petD – Cytochrome b6-f complex subunit 4, Phaeodactylum tricornutum

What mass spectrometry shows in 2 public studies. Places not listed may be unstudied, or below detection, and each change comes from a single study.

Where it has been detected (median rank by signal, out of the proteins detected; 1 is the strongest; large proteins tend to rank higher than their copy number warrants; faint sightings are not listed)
  cultured cells — no. 1300 of 3300 (2 studies, 430 to 2200)
  cultured cells (Phaeodactylum tricornutum with Marinobacter sp.) — no. 2000 of 4300 (1 study)
  cultured cells (Phaeodactylum tricornutum with Rhodophyticola sp.) — no. 2500 of 4600 (1 study)

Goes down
  Phaeodactylum tricornutum cells acclimated to medium light (200 umol photons m-2 s-1) | CpFTSY knockout vs wild type, both acclimated to medium light | 1.8-fold (n=5)